Title: Bos taurus PKP2 (Plakophilin 2)

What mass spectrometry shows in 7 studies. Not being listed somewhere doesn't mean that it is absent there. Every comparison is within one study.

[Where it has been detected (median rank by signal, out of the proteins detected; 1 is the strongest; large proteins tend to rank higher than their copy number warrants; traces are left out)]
- blastocyst — #530 of 2200 (2 studies, 370 to 690)
- MDBK cells — #1800 of 3100 (1 study)
- MDBK cells (Bos taurus with Caprine alphaherpesvirus 1) — #1800 of 3100 (1 study)
- submandibular gland — #2000 of 3100 (1 study)
- arcuate nucleus — #2600 of 4300 (1 study)

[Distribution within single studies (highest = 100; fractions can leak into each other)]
- oviduct decellularized extracellular matrix 100

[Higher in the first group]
- blastocyst vs 8-12 cell stage, in pools of 4 in vivo-developed embryos from Holstein donor cows: quantified only in blastocyst (n=4)

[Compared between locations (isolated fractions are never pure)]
- endometrium vs oviduct, in Bos taurus decellularized extracellular matrix: quantified only in oviduct (n=10)